Eukaryotic translation initiation factor 2 subunit 1 (EIF2S1) in Canis lupus [E2RL17]

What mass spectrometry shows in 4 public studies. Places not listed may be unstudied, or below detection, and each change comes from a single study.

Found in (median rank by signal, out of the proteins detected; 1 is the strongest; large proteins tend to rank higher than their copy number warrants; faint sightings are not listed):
- SI-6 cells (Canis lupus familiaris with Influenza A virus); rank 320 of 1300 (1 study)
- MDCK cells (Canis lupus familiaris with Influenza A virus); rank 340 of 1300 (1 study)
- endothelial colony-forming cells; rank 1100 of 7200 (1 study)
- mammary tumor; rank 730 of 2000 (1 study)

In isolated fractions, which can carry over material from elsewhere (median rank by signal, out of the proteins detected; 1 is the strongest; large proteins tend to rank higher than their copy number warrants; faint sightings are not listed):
- jejunum, mucus; rank 1000 of 3500 (1 study)